# Xenopus tropicalis idh3a (Isocitrate dehydrogenase) [F6SJ48]

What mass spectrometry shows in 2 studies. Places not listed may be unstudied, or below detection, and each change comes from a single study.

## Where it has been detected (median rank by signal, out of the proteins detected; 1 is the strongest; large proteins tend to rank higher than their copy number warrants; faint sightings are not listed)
  embryo	rank 370 of 1900 (1 study)
  toe tip	rank 490 of 2300 (1 study)
  toe tip with claw	rank 580 of 2100 (1 study)
  back skin	rank 580 of 2100 (1 study)